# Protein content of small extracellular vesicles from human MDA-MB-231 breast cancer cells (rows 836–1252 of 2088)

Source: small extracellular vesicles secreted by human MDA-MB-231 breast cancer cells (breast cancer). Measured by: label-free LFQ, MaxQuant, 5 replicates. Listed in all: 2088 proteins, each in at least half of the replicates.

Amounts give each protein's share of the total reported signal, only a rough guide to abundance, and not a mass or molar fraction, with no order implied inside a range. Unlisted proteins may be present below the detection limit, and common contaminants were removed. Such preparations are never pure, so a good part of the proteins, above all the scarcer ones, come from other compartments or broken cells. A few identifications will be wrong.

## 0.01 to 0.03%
A0A384MDZ8 Alpha-aminoadipic semialdehyde dehydrogenase
AARS1 Alanine--tRNA ligase, cytoplasmic — known location: cytoplasm and nucleus
ABCE1 ATP-binding cassette sub-family E member 1 — known location: cytoplasm and mitochondrion
ABR Active breakpoint cluster region-related protein — known location: cell projection and dendritic spine
ACAT2 Acetyl-CoA acetyltransferase, cytosolic — known location: cytoplasm and cytosol
ADD3 Gamma-adducin — known location: cytoplasm and cytoskeleton
ADGRF5 Adhesion G protein-coupled receptor F5 — known location: cell membrane
AFDN Afadin — known location: cell junction and adherens junction
AHSA1 Activator of 90 kDa heat shock protein ATPase homolog 1 — known location: cytoplasm and cytosol
AK1 Adenylate kinase isoenzyme 1 — known location: cytoplasm
AKR1C3 Aldo-keto reductase family 1 member C3 — known location: cytoplasm
ALDH16A1 Aldehyde dehydrogenase family 16 member A1
ALDH9A1 4-trimethylaminobutyraldehyde dehydrogenase — known location: cytoplasm and cytosol
ANLN Anillin — known location: nucleus and cytoplasm
ANTXR2 Anthrax toxin receptor 2 — known location: cell membrane and endoplasmic reticulum
AP1B1 AP-1 complex subunit beta-1 — known location: Golgi and cytoplasmic vesicle
AP1M1 AP-1 complex subunit mu-1 — known location: Golgi and cytoplasmic vesicle
AP2A2 AP-2 complex subunit alpha-2 — known location: cell membrane and membrane
APEH Acylamino-acid-releasing enzyme — known location: cytoplasm
APMAP Adipocyte plasma membrane-associated protein — known location: membrane
APOE Apolipoprotein E — known location: secreted and extracellular space
APRT Adenine phosphoribosyltransferase — known location: cytoplasm
ATL3 Atlastin-3 — known location: endoplasmic reticulum
ATP2B3 Plasma membrane calcium-transporting ATPase 3 — known location: cell membrane and presynaptic cell membrane
ATP6V1A V-type proton ATPase catalytic subunit A — known location: cytoplasm and cytosol
BAG2 BAG family molecular chaperone regulator 2
BCAP31 B-cell receptor-associated protein 31 — known location: endoplasmic reticulum
BLMH Bleomycin hydrolase — known location: cytoplasm and cytoplasmic granule
BROX BRO1 domain-containing protein BROX — known location: nucleus
BZW1 eIF5-mimic protein 2
CACNA2D1 Voltage-dependent calcium channel subunit alpha-2/delta-1 — known location: membrane and cell membrane
CARS1 Cysteine--tRNA ligase, cytoplasmic — known location: cytoplasm
CC2D1B Coiled-coil and C2 domain-containing protein 1B — known location: nucleus
CCNY Cyclin-Y — known location: cell membrane and nucleus
CCRL2 C-C chemokine receptor-like 2 — known location: cell membrane
CD74 HLA class II histocompatibility antigen gamma chain — known location: cell membrane and endoplasmic reticulum
CDC42BPA Serine/threonine-protein kinase MRCK alpha — known location: cytoplasm and cell projection
CEMIP Cell migration-inducing and hyaluronan-binding protein — known location: nucleus and cytoplasm
CHMP1B Charged multivesicular body protein 1b — known location: cytoplasm and cytosol
CLDN4 Claudin-4 — known location: cell junction and tight junction
CLIC3 Chloride intracellular channel protein 3 — known location: nucleus and membrane
CNBP CCHC-type zinc finger nucleic acid binding protein — known location: nucleus and cytoplasm
COL4A2 Collagen alpha-2(IV) chain — known location: secreted and extracellular space
COPG1 Coatomer subunit gamma-1 — known location: cytoplasm and Golgi
CPPED1 Serine/threonine-protein phosphatase CPPED1 — known location: cytoplasm
CRK Adapter molecule crk — known location: cytoplasm and cell membrane
CSNK1G3 Casein kinase I isoform gamma-3 — known location: cytoplasm
CTPS1 CTP synthase 1 — known location: cytoplasm and cytosol
CTSD Cathepsin D — known location: lysosome and melanosome
CUTA Protein CutA
CXADR Coxsackievirus and adenovirus receptor — known location: cell membrane and basolateral cell membrane
CYB5R3 NADH-cytochrome b5 reductase 3 — known location: endoplasmic reticulum and mitochondrion
DAG1 Dystroglycan 1 — known location: secreted and extracellular space
DBN1 Drebrin — known location: cytoplasm and cell projection
DCBLD2 Discoidin, CUB and LCCL domain-containing protein 2 — known location: membrane
DCTN1 Dynactin subunit 1 — known location: cytoplasm and cytoskeleton
DCTN2 Dynactin subunit 2 — known location: cytoplasm and cytoskeleton
DDB1 DNA damage-binding protein 1 — known location: cytoplasm and nucleus
DIAPH1 Protein diaphanous homolog 1 — known location: cell membrane and cell projection
DIP2B Disco-interacting protein 2 homolog B — known location: cell projection and dendrite
DNAJB1 DnaJ homolog subfamily B member 1 — known location: cytoplasm and nucleus
DNPH1 5-hydroxymethyl-dUMP N-hydrolase — known location: cytoplasm and nucleus
DOCK9 Dedicator of cytokinesis protein 9 — known location: endomembrane system
DPP9 Dipeptidyl peptidase 9 — known location: cytoplasm and cytosol
DYNC1I2 Cytoplasmic dynein 1 intermediate chain 2 — known location: cytoplasm and cytoskeleton
EDF1 Endothelial differentiation-related factor 1 — known location: cytoplasm and nucleus
EIF3A Eukaryotic translation initiation factor 3 subunit A — known location: cytoplasm
EIF3B Eukaryotic translation initiation factor 3 subunit B — known location: cytoplasm and stress granule
EIF3C/EIF3CL Eukaryotic translation initiation factor 3 subunit C — known location: cytoplasm
EIF3D Eukaryotic translation initiation factor 3 subunit D — known location: cytoplasm
EIF3E Eukaryotic translation initiation factor 3 subunit E — known location: cytoplasm and nucleus
EIF3K Eukaryotic translation initiation factor 3 subunit K — known location: nucleus and cytoplasm
EIF4H Eukaryotic translation initiation factor 4H — known location: cytoplasm and perinuclear region
EIF5B Eukaryotic translation initiation factor 5B — known location: cytoplasm
EPHB3 Ephrin type-B receptor 3 — known location: cell membrane and cell projection
EPHB4 Ephrin type-B receptor 4 — known location: cell membrane
EPS8L2 Epidermal growth factor receptor kinase substrate 8-like protein 2 — known location: cytoplasm and cell projection
ERP29 Endoplasmic reticulum resident protein 29 — known location: endoplasmic reticulum and melanosome
ESYT1 Extended synaptotagmin-1 — known location: endoplasmic reticulum and cell membrane
ETF1 Eukaryotic peptide chain release factor subunit 1 — known location: cytoplasm
EVA1A Protein eva-1 homolog A — known location: endoplasmic reticulum and lysosome
EXOC3 Exocyst complex component 3 — known location: cytoplasm and perinuclear region
EXOC4 Exocyst complex component 4 — known location: midbody and midbody ring
FARP1 FERM, ARHGEF and pleckstrin domain-containing protein 1 — known location: cell membrane and synapse
FAU Ubiquitin-like FUBI-ribosomal protein eS30 fusion protein — known location: cytoplasm and nucleus
FH Fumarate hydratase, mitochondrial — known location: mitochondrion and cytoplasm
FHL2 Four and a half LIM domains protein 2 — known location: cytoplasm and nucleus
FPR1 fMet-Leu-Phe receptor — known location: cell membrane
FSCN1 Fascin — known location: cytoplasm and cytosol
G3BP1 Ras GTPase-activating protein-binding protein 1 — known location: cytoplasm and cytosol
GFPT1 Glutamine--fructose-6-phosphate aminotransferase [isomerizing] 1
GFUS GDP-L-fucose synthase
GGH Gamma-glutamyl hydrolase — known location: secreted and extracellular space
GLRX Glutaredoxin-1 — known location: cytoplasm
GLRX3 Glutaredoxin-3 — known location: cytoplasm and cytosol
GOT2 Aspartate aminotransferase, mitochondrial — known location: mitochondrion and cell membrane
GPX1 Glutathione peroxidase 1 — known location: cytoplasm and mitochondrion
GSDME Gasdermin-E — known location: cell membrane and cytoplasm
GSR Glutathione reductase, mitochondrial — known location: mitochondrion and cytoplasm
H1-0 Histone H1.0 — known location: nucleus and chromosome
H2AX/H2AC1 Histone H2AX — known location: nucleus and chromosome
HAPLN1 Hyaluronan and proteoglycan link protein 1 — known location: secreted and extracellular space
HARS1 Histidine--tRNA ligase, cytoplasmic — known location: cytoplasm
HMGA1 High mobility group protein HMG-I/HMG-Y — known location: nucleus and chromosome
HNRNPA2B1 Heterogeneous nuclear ribonucleoproteins A2/B1 — known location: nucleus and nucleoplasm
HNRNPF Heterogeneous nuclear ribonucleoprotein F — known location: nucleus and nucleoplasm
HNRNPH1 Heterogeneous nuclear ribonucleoprotein H — known location: nucleus and nucleoplasm
HNRNPM Heterogeneous nuclear ribonucleoprotein M — known location: nucleus and nucleolus
HSPA9 Stress-70 protein, mitochondrial — known location: mitochondrion and nucleus
HSPE1 10 kDa heat shock protein, mitochondrial — known location: mitochondrion
HSPH1 Heat shock protein 105 kDa — known location: cytoplasm
I6TRR8 non-specific serine/threonine protein kinase
IARS1 Isoleucine--tRNA ligase, cytoplasmic — known location: cytoplasm and cytosol
IL1RAP Interleukin-1 receptor accessory protein — known location: cell membrane and secreted
ILK Scaffold protein ILK — known location: cell junction and focal adhesion
ITPR3 Inositol 1,4,5-trisphosphate-gated calcium channel ITPR3 — known location: endoplasmic reticulum and cytoplasmic vesicle
JAK1 Tyrosine-protein kinase JAK1 — known location: endomembrane system
KCTD12 BTB/POZ domain-containing protein KCTD12 — known location: presynaptic cell membrane and postsynaptic cell membrane
LAMB3 Laminin subunit beta-3 — known location: secreted and extracellular space
LAMC2 Laminin subunit gamma-2 — known location: secreted and extracellular space
LARS1 Leucine--tRNA ligase, cytoplasmic — known location: cytoplasm
LIMS1 LIM and senescent cell antigen-like-containing domain protein
LNPEP Leucyl-cystinyl aminopeptidase — known location: cell membrane and secreted
LPP Lipoma-preferred partner — known location: nucleus and cytoplasm
LRRC1 Leucine-rich repeat-containing protein 1 — known location: cytoplasm and membrane
LRRC57 Leucine-rich repeat-containing protein 57 — known location: membrane
LRRFIP1 Leucine-rich repeat flightless-interacting protein 1 — known location: nucleus and cytoplasm
LYN Tyrosine-protein kinase Lyn — known location: cell membrane and nucleus
MAGED2 Melanoma-associated antigen D2
MAP2K1 Dual specificity mitogen-activated protein kinase kinase 1 — known location: cytoplasm and cytoskeleton
MAPK1 Mitogen-activated protein kinase 1 — known location: cytoplasm and cytoskeleton
MAT2A S-adenosylmethionine synthase isoform type-2
MAT2B Methionine adenosyltransferase 2 subunit beta
MDP1 Magnesium-dependent phosphatase 1
MINK1 Misshapen-like kinase 1 — known location: cytoplasm and postsynaptic density
MOB3A MOB kinase activator 3A
MYO6 Unconventional myosin-VI — known location: Golgi and nucleus
NAA15 N-alpha-acetyltransferase 15, NatA auxiliary subunit
NAGK N-acetyl-D-glucosamine kinase
NANS N-acetylneuraminate-9-phosphate synthase
NAP1L4 Nucleosome assembly protein 1-like 4 — known location: nucleus and cytoplasm
NAPG Gamma-soluble NSF attachment protein — known location: membrane and Golgi
NAXE NAD(P)H-hydrate epimerase — known location: mitochondrion and secreted
NIT2 Omega-amidase NIT2 — known location: cytoplasm
NQO2 Ribosyldihydronicotinamide dehydrogenase [quinone] — known location: cytoplasm
OCC1 Overexpressed in colon carcinoma 1 protein
OSTF1 Osteoclast-stimulating factor 1 — known location: cytoplasm
OXSR1 Serine/threonine-protein kinase OSR1 — known location: cytoplasm
PACSIN3 Protein kinase C and casein kinase substrate in neurons protein 3 — known location: cytoplasm and cell membrane
PAFAH1B2 Platelet-activating factor acetylhydrolase IB subunit alpha2 — known location: cytoplasm
PARP4 Protein mono-ADP-ribosyltransferase PARP4 — known location: cytoplasm and nucleus
PARVA Alpha-parvin — known location: cell junction and focal adhesion
PDLIM5 PDZ and LIM domain protein 5 — known location: postsynaptic density and presynapse
PEPD Xaa-Pro dipeptidase
PFDN5 Prefoldin subunit 5 — known location: nucleus and cytoplasm
PHLDA1 Pleckstrin homology-like domain family A member 1 — known location: cytoplasm and cytoplasmic vesicle
PHPT1 14 kDa phosphohistidine phosphatase — known location: cytoplasm
PI4KA Phosphatidylinositol 4-kinase alpha — known location: cytoplasm and cell membrane
PIP5K1A Phosphatidylinositol 4-phosphate 5-kinase type-1 alpha — known location: cell membrane and cytoplasm
PLCD1 1-phosphatidylinositol 4,5-bisphosphate phosphodiesterase delta-1
PLOD1 Procollagen-lysine,2-oxoglutarate 5-dioxygenase 1 — known location: rough endoplasmic reticulum membrane
PPIL1 Peptidyl-prolyl cis-trans isomerase-like 1 — known location: nucleus
PRKAG1 5'-AMP-activated protein kinase subunit gamma-1
PRKAR1A cAMP-dependent protein kinase type I-alpha regulatory subunit — known location: cell membrane
PRKCD Protein kinase C delta type — known location: cytoplasm and perinuclear region
PRKCSH Glucosidase 2 subunit beta — known location: endoplasmic reticulum
PRMT1 Protein arginine N-methyltransferase 1 — known location: nucleus and nucleoplasm
PRNP Major prion protein — known location: cell membrane and Golgi
PRPS2 Ribose-phosphate pyrophosphokinase 2
PSAT1 Phosphoserine aminotransferase
PSMC1 26S proteasome regulatory subunit 4 — known location: cytoplasm and nucleus
PSMC2 26S proteasome regulatory subunit 7 — known location: cytoplasm
PSMC4 26S proteasome regulatory subunit 6B — known location: cytoplasm and nucleus
PSMC5 26S proteasome regulatory subunit 8 — known location: cytoplasm and nucleus
PSMC6 26S proteasome regulatory subunit 10B — known location: cytoplasm and nucleus
PSMD1 26S proteasome non-ATPase regulatory subunit 1
PSMD11 26S proteasome non-ATPase regulatory subunit 11 — known location: nucleus and cytoplasm
PSMD12 26S proteasome non-ATPase regulatory subunit 12
PSMD13 26S proteasome non-ATPase regulatory subunit 13
PSMD5 26S proteasome non-ATPase regulatory subunit 5
PSMD6 26S proteasome non-ATPase regulatory subunit 6
PSMD7 26S proteasome non-ATPase regulatory subunit 7
PSMD8 26S proteasome non-ATPase regulatory subunit 8
PTGFRN Prostaglandin F2 receptor negative regulator — known location: endoplasmic reticulum and Golgi
PTGR1 Prostaglandin reductase 1 — known location: cytoplasm
PTMA Prothymosin alpha — known location: nucleus
PTPA Serine/threonine-protein phosphatase 2A activator — known location: cytoplasm and nucleus
PTPRK Receptor-type tyrosine-protein phosphatase kappa — known location: cell junction and adherens junction
PURA Transcriptional activator protein Pur-alpha — known location: nucleus
RAB18 Ras-related protein Rab-18 — known location: endoplasmic reticulum and Golgi
RAB22A Ras-related protein Rab-22A — known location: endosome membrane and cell membrane
RAB27B Ras-related protein Rab-27B — known location: membrane and late endosome
RARS1 Arginine--tRNA ligase, cytoplasmic — known location: cytoplasm and cytosol
RHBDF2 Inactive rhomboid protein 2 — known location: endoplasmic reticulum and cell membrane
RHOF Rho-related GTP-binding protein RhoF — known location: cell membrane and cytoplasm
RIT1 GTP-binding protein Rit1 — known location: cell membrane
ROR1 Inactive tyrosine-protein kinase transmembrane receptor ROR1 — known location: membrane and cell projection
RPL17 Large ribosomal subunit protein uL22 — known location: cytoplasm
RPL32 Large ribosomal subunit protein eL32 — known location: cytoplasm
RPL37A Large ribosomal subunit protein eL43 — known location: cytoplasm
RPS17 Small ribosomal subunit protein eS17 — known location: cytoplasm and nucleus
RPS7 Small ribosomal subunit protein eS7 — known location: cytoplasm and cytoskeleton
RUVBL2 RuvB-like 2 — known location: nucleus and nucleoplasm
SBDS Ribosome maturation protein SBDS — known location: cytoplasm and nucleus
SCAMP1 Secretory carrier-associated membrane protein 1 — known location: Golgi and recycling endosome membrane
SCAMP3 Secretory carrier-associated membrane protein 3 — known location: membrane
SDC4 Syndecan-4 — known location: membrane and secreted
SEC23A Protein transport protein Sec23A — known location: cytoplasmic vesicle and copii-coated vesicle membrane
SERBP1 SERPINE1 mRNA-binding protein 1 — known location: cytoplasm and nucleus
SERPINH1 Serpin H1 — known location: endoplasmic reticulum
SET/SETSIP Protein SET — known location: cytoplasm and cytosol
SH3BP4 SH3 domain-binding protein 4 — known location: membrane and clathrin-coated pit
SLC38A2 Sodium-coupled neutral amino acid symporter 2 — known location: cell membrane
SLIT2 Slit homolog 2 protein — known location: secreted
SMAD3 Mothers against decapentaplegic homolog 3 — known location: cytoplasm and nucleus
SND1 Staphylococcal nuclease domain-containing protein 1 — known location: cytoplasm and nucleus
SNX12 Sorting nexin-12 — known location: membrane
SNX17 Sorting nexin-17 — known location: cytoplasm and early endosome
SNX2 Sorting nexin-2 — known location: early endosome membrane and cell projection
SOD1 Superoxide dismutase [Cu-Zn] — known location: cytoplasm and nucleus
SQSTM1 Sequestosome-1 — known location: cytoplasmic vesicle and autophagosome
SRM Spermidine synthase
SSBP1 Single-stranded DNA-binding protein, mitochondrial — known location: mitochondrion
STK10 Serine/threonine-protein kinase 10 — known location: cell membrane
STK24 Serine/threonine-protein kinase 24 — known location: cytoplasm and nucleus
STK38 Serine/threonine-protein kinase 38 — known location: nucleus and cytoplasm
STRAP Serine-threonine kinase receptor-associated protein — known location: cytoplasm and nucleus
STUB1 E3 ubiquitin-protein ligase CHIP — known location: cytoplasm and nucleus
STX12 Syntaxin-12 — known location: endosome membrane and Golgi
STX7 Syntaxin-7 — known location: early endosome membrane
SWAP70 Switch-associated protein 70 — known location: cytoplasm and cell membrane
SYNCRIP Heterogeneous nuclear ribonucleoprotein Q — known location: cytoplasm and microsome
SYNGR2 Synaptogyrin-2 — known location: cytoplasmic vesicle membrane and cytoplasmic vesicle
TAOK1 Serine/threonine-protein kinase TAO1 — known location: cytoplasm
TAX1BP3 Tax1-binding protein 3 — known location: cytoplasm and nucleus
TBCC Tubulin-specific chaperone C — known location: cytoplasm
TGFBI Transforming growth factor-beta-induced protein ig-h3 — known location: secreted and extracellular space
TMBIM1 Protein lifeguard 3 — known location: membrane and lysosome
TMED9 Transmembrane emp24 domain-containing protein 9 — known location: endoplasmic reticulum and Golgi
TMOD3 Tropomodulin-3 — known location: cytoplasm and cytoskeleton
TNFAIP2 Tumor necrosis factor alpha-induced protein 2
TNPO1 Transportin-1 — known location: cytoplasm and nucleus
TPBG Trophoblast glycoprotein — known location: cell membrane
TRIP10 Cdc42-interacting protein 4 — known location: cytoplasm and cytoskeleton
TSPAN9 Tetraspanin-9 — known location: membrane
TUBA4A Tubulin alpha-4A chain — known location: cytoplasm and cytoskeleton
TWF1 Twinfilin-1 — known location: cytoplasm and cytoskeleton
TWF2 Twinfilin-2 — known location: cytoplasm and cytoskeleton
TXNDC5 Thioredoxin domain-containing protein 5 — known location: endoplasmic reticulum
TXNL1 Thioredoxin-like protein 1 — known location: cytoplasm and nucleus
UBA6 Ubiquitin-like modifier-activating enzyme 6
UBE2L3/UBE2L5 Ubiquitin-conjugating enzyme E2 L3 — known location: nucleus and cytoplasm
UBQLN1 Ubiquilin-1 — known location: cytoplasm and nucleus
UBXN1 UBX domain-containing protein 1 — known location: cytoplasm
UGDH UDP-glucose 6-dehydrogenase
USP5 Ubiquitin carboxyl-terminal hydrolase 5 — known location: cytoplasm and stress granule
UTRN Utrophin — known location: postsynaptic cell membrane and cytoplasm
VANGL1 Vang-like protein 1 — known location: cell membrane
VAPA Vesicle-associated membrane protein-associated protein A — known location: endoplasmic reticulum and cell membrane
VARS1 Valine--tRNA ligase
VPS29 Vacuolar protein sorting-associated protein 29 — known location: cytoplasm and membrane
VTA1 Vacuolar protein sorting-associated protein VTA1 homolog — known location: cytoplasm and endosome membrane
XPNPEP1 Xaa-Pro aminopeptidase 1 — known location: cytoplasm and cytosol
YARS1 Tyrosine--tRNA ligase, cytoplasmic — known location: cytoplasm and nucleus
ZC3HAV1 Zinc finger CCCH-type antiviral protein 1 — known location: cytoplasm and nucleus
ZDHHC20 Palmitoyltransferase ZDHHC20 — known location: Golgi and cell membrane

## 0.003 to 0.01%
ABCF1 ATP-binding cassette sub-family F member 1 — known location: cytoplasm and nucleus
ACVR1 Activin receptor type-1 — known location: membrane
AHCYL1 S-adenosylhomocysteine hydrolase-like protein 1 — known location: endoplasmic reticulum and cytoplasm
AHNAK2 Protein AHNAK2 — known location: nucleus
ANP32B Acidic leucine-rich nuclear phosphoprotein 32 family member B — known location: nucleus and cytoplasm
AP1G1 AP-1 complex subunit gamma-1 — known location: Golgi and cytoplasmic vesicle
AP2S1 AP-2 complex subunit sigma — known location: cell membrane and membrane
AP3S1 AP-3 complex subunit sigma-1 — known location: Golgi and cytoplasmic vesicle membrane
AQP1 Aquaporin-1 — known location: cell membrane
ATP6V1B2 V-type proton ATPase subunit B, brain isoform — known location: apical cell membrane and melanosome
AXL Tyrosine-protein kinase receptor UFO — known location: cell membrane
BAIAP2 BAR/IMD domain-containing adapter protein 2 — known location: cytoplasm and membrane
BAX Apoptosis regulator BAX — known location: mitochondrion and cytoplasm
BPNT1 3'(2'),5'-bisphosphate nucleotidase 1
BTF3 Transcription factor BTF3
C4A Complement C4-A — known location: secreted and synapse
CAD Multifunctional protein CAD — known location: cytoplasm and nucleus
CALU Calumenin — known location: endoplasmic reticulum and Golgi
CAMK2D Calcium/calmodulin-dependent protein kinase type II subunit delta — known location: cell membrane and sarcolemma
CAPN5 Calpain-5
CCM2 Cerebral cavernous malformations 2 protein — known location: cytoplasm
CDV3 Protein CDV3 homolog — known location: cytoplasm
CEP55 Centrosomal protein of 55 kDa — known location: cytoplasm and cytoskeleton
CLDN7 Claudin-7 — known location: cell membrane and basolateral cell membrane
CLEC3B Tetranectin — known location: secreted
CMBL Carboxymethylenebutenolidase homolog — known location: cytoplasm and cytosol
COL4A1 Collagen alpha-1(IV) chain — known location: secreted and extracellular space
COPS3 COP9 signalosome complex subunit 3 — known location: cytoplasm and nucleus
COPS4 COP9 signalosome complex subunit 4 — known location: cytoplasm and nucleus
COPZ1 Coatomer subunit zeta-1 — known location: cytoplasm and Golgi
CPD Carboxypeptidase D — known location: cell membrane
CPNE8 Copine-8
CRKL Crk-like protein
CSNK2A1/CSNK2A3 Casein kinase II subunit alpha — known location: nucleus
CZIB CXXC motif containing zinc binding protein
DBNL Drebrin-like protein — known location: cytoplasm and cytoskeleton
DDX39B/DDX39A Spliceosome RNA helicase DDX39B — known location: nucleus and cytoplasm
DDX6 Probable ATP-dependent RNA helicase DDX6 — known location: cytoplasm and p-body
DNMBP Dynamin-binding protein — known location: cytoplasm and Golgi
DSP Desmoplakin — known location: cell junction and desmosome
EIF1AX/EIF1AY Eukaryotic translation initiation factor 1A, X-chromosomal — known location: cytoplasm
EIF5 Eukaryotic translation initiation factor 5 — known location: cytoplasm
EPB41L1 Band 4.1-like protein 1 — known location: cytoplasm and cytoskeleton
EPN1 Epsin-1 — known location: cytoplasm and cell membrane
ESYT2 Extended synaptotagmin-2 — known location: cell membrane and endoplasmic reticulum
EXOC1 Exocyst complex component 1 — known location: midbody and midbody ring
FAM171A1 Protein FAM171A1 — known location: cell membrane
FKBP3 Peptidyl-prolyl cis-trans isomerase FKBP3 — known location: nucleus
FRMD8 FERM domain-containing protein 8 — known location: cytoplasm and cytosol
GALE UDP-glucose 4-epimerase
GALK1 Galactokinase
GET3 ATPase GET3 — known location: cytoplasm and endoplasmic reticulum
GLTP Glycolipid transfer protein — known location: cytoplasm
GSPT1/GSPT2 Eukaryotic peptide chain release factor GTP-binding subunit ERF3A
GSTM1/GSTM4 Glutathione S-transferase Mu 1 — known location: cytoplasm
HERC4 Probable E3 ubiquitin-protein ligase HERC4 — known location: cytoplasm and cytosol
HINT3 Adenosine 5'-monophosphoramidase HINT3 — known location: cytoplasm and nucleus
HMGB1 High mobility group protein B1 — known location: nucleus and chromosome
HUWE1 E3 ubiquitin-protein ligase HUWE1 — known location: cytoplasm and nucleus
IFIT3 Interferon-induced protein with tetratricopeptide repeats 3 — known location: cytoplasm and mitochondrion
IGF1R Insulin-like growth factor 1 receptor — known location: cell membrane
INSR Insulin receptor — known location: cell membrane and late endosome
IQGAP3 Ras GTPase-activating-like protein IQGAP3
IRF3 Interferon regulatory factor 3 — known location: cytoplasm and nucleus
ITPA Inosine triphosphate pyrophosphatase — known location: cytoplasm
JPT1 Jupiter microtubule associated homolog 1 — known location: nucleus and cytoplasm
KEAP1 Kelch-like ECH-associated protein 1 — known location: cytoplasm and nucleus
KIF23 Kinesin-like protein KIF23 — known location: nucleus and cytoplasm
KIRREL1 Kin of IRRE-like protein 1 — known location: cell membrane
KLC1 Kinesin light chain 1 — known location: cell projection and growth cone
KPNA2 Importin subunit alpha-1 — known location: cytoplasm and nucleus
L1CAM Neural cell adhesion molecule L1 — known location: cell membrane and cell projection
LAMTOR1 Ragulator complex protein LAMTOR1 — known location: lysosome and late endosome membrane
LRRC8A Volume-regulated anion channel subunit LRRC8A — known location: cell membrane and lysosome
MACF1 Microtubule-actin cross-linking factor 1, isoforms 1/2/3/4/5 — known location: cytoplasm and cytoskeleton
MAP1B Microtubule-associated protein 1B — known location: cytoplasm and cytoskeleton
MVB12A Multivesicular body subunit 12A — known location: cytoplasm and nucleus
NAA10 N-alpha-acetyltransferase 10 — known location: cytoplasm and nucleus
NCL Nucleolin — known location: nucleus and nucleolus
NIF3L1 NIF3-like protein 1 — known location: cytoplasm and nucleus
NOTCH2 Neurogenic locus notch homolog protein 2 — known location: cell membrane and nucleus
NPC1 NPC intracellular cholesterol transporter 1 — known location: late endosome membrane and lysosome
NSFL1C NSFL1 cofactor p47 — known location: nucleus and Golgi
NT5C2 Cytosolic purine 5'-nucleotidase — known location: cytoplasm and cytosol
OSBP Oxysterol-binding protein 1 — known location: cytoplasm and cytosol
PARD6B Partitioning defective 6 homolog beta — known location: cytoplasm and cell membrane
PBDC1 Protein PBDC1
PDAP1 28 kDa heat- and acid-stable phosphoprotein
PDLIM7 PDZ and LIM domain protein 7 — known location: cytoplasm and cytoskeleton
PDXK Pyridoxal kinase — known location: cytoplasm and cytosol
PEF1 Peflin — known location: cytoplasm and endoplasmic reticulum
PGM2 Phosphopentomutase — known location: cytoplasm and cytosol
PIN4 Peptidyl-prolyl cis-trans isomerase NIMA-interacting 4 — known location: nucleus and nucleolus
PITPNA Phosphatidylinositol transfer protein alpha isoform — known location: cytoplasm and nucleus
PLSCR3 Phospholipid scramblase 3 — known location: mitochondrion and nucleus
PPP2R2A Serine/threonine-protein phosphatase 2A 55 kDa regulatory subunit B alpha isoform
PREP Prolyl endopeptidase — known location: cytoplasm
PRG4 Proteoglycan 4 — known location: secreted
PRKAA1 5'-AMP-activated protein kinase catalytic subunit alpha-1 — known location: cytoplasm and nucleus
PRKAR2A cAMP-dependent protein kinase type II-alpha regulatory subunit — known location: cytoplasm and cell membrane
PSMC3 26S proteasome regulatory subunit 6A — known location: cytoplasm and nucleus
PSMD10 26S proteasome non-ATPase regulatory subunit 10 — known location: cytoplasm and nucleus
PTK2 Focal adhesion kinase 1 — known location: cell junction and focal adhesion
PTPN11 Tyrosine-protein phosphatase non-receptor type 11 — known location: cytoplasm and nucleus
PTPRM Receptor-type tyrosine-protein phosphatase mu — known location: cell membrane
QARS1 Glutamine--tRNA ligase — known location: cytoplasm and cytosol
QDPR Dihydropteridine reductase
RAB9A Ras-related protein Rab-9A — known location: cell membrane and endoplasmic reticulum
RACGAP1 Rac GTPase-activating protein 1 — known location: nucleus and cytoplasm
RASA3 Ras GTPase-activating protein 3 — known location: cell membrane
RELA Transcription factor p65 — known location: nucleus and cytoplasm
RGS19 Regulator of G-protein signaling 19 — known location: membrane
RO60 RNA-binding protein RO60 — known location: cytoplasm
RPS24 Small ribosomal subunit protein eS24 — known location: cytoplasm and nucleus
RPS29 Small ribosomal subunit protein uS14 — known location: cytoplasm and cytosol
RSU1 Ras suppressor protein 1
RTCB RNA-splicing ligase RtcB homolog — known location: nucleus and cytoplasm
RUFY1 RUN and FYVE domain-containing protein 1 — known location: early endosome membrane
SCAMP2 Secretory carrier-associated membrane protein 2 — known location: Golgi and recycling endosome membrane
SCRN1 Secernin-1 — known location: cytoplasm
SEPTIN10 Septin-10 — known location: cytoplasm and cytoskeleton
SLC1A4 Neutral amino acid transporter A — known location: membrane and melanosome
SNRPF Small nuclear ribonucleoprotein F — known location: cytoplasm and cytosol
SNX6 Sorting nexin-6 — known location: early endosome and early endosome membrane
SRGAP2/SRGAP2B/SRGAP2C SLIT-ROBO Rho GTPase-activating protein 2 — known location: cell membrane and cell projection
SRP9 Signal recognition particle 9 kDa protein — known location: cytoplasm
STAT1 Signal transducer and activator of transcription 1-alpha/beta — known location: cytoplasm and nucleus
STAT3 Signal transducer and activator of transcription 3 — known location: cytoplasm and nucleus
STXBP1 Syntaxin-binding protein 1 — known location: cytoplasm and cytosol
TGFB1I1 Transforming growth factor beta-1-induced transcript 1 protein — known location: cell junction and focal adhesion
THOP1 Thimet oligopeptidase — known location: cytoplasm
TMA7/TMA7B Translation machinery-associated protein 7
TMEM30A Cell cycle control protein 50A — known location: membrane and cell membrane
TNS3 Tensin-3 — known location: cell junction and focal adhesion
TOLLIP Toll-interacting protein — known location: cytoplasm and endosome
TPM1 Tropomyosin 1
TPP2 Tripeptidyl-peptidase 2 — known location: cytoplasm and nucleus
TRIM25 E3 ubiquitin/ISG15 ligase TRIM25 — known location: cytoplasm and stress granule
TRIO Triple functional domain protein — known location: cytoplasm and cell projection
TRIOBP TRIO and F-actin-binding protein — known location: nucleus and cytoplasm
TUBB2A Tubulin beta-2A chain — known location: cytoplasm and cytoskeleton
TUBB3 Tubulin beta-3 chain — known location: cytoplasm and cytoskeleton
TYMP Thymidine phosphorylase
UAP1 UDP-N-acetylhexosamine pyrophosphorylase — known location: cytoplasm and cytosol
UBE2V2 Ubiquitin-conjugating enzyme E2 variant 2
UFM1 Ubiquitin-fold modifier 1 — known location: nucleus and cytoplasm
USO1 General vesicular transport factor p115 — known location: cytoplasm and cytosol
VPS37B Vacuolar protein sorting-associated protein 37B — known location: late endosome membrane
WBP2 WW domain-binding protein 2 — known location: cytoplasm and nucleus
XPO1 Exportin-1 — known location: cytoplasm and nucleus
ZPR1 Zinc finger protein ZPR1 — known location: nucleus and nucleolus